Title: Q6ZSA6 – RING-type E3 ubiquitin transferase, Homo sapiens

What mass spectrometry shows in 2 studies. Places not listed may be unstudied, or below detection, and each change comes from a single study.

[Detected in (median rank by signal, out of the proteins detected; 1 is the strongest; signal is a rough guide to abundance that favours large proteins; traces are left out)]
• Mast97 cells: #2000 of 8700 (1 study)
• MAST109 cells: #2100 of 8700 (1 study)
• KCNR cells: #2500 of 8700 (1 study)
• SEM cells: #4400 of 8100 (1 study)